Title: Zea mays ZEAMMB73_Zm00001d014919 Glycerate dehydrogenase HPR peroxisomal

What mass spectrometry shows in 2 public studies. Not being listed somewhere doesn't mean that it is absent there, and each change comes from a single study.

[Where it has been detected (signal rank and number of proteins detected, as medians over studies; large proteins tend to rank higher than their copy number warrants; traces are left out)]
- leaf; #590 of 1700 (1 study)

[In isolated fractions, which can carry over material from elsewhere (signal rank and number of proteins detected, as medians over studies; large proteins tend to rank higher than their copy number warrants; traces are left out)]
- leaf, depleted of abundant proteins; #470 of 2100 (1 study)

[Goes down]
- RuBisCO-depleted leaf extracts of maize inbred B73; drought (10 days) vs well-watered, in inbred B73: 1.8x (n=3)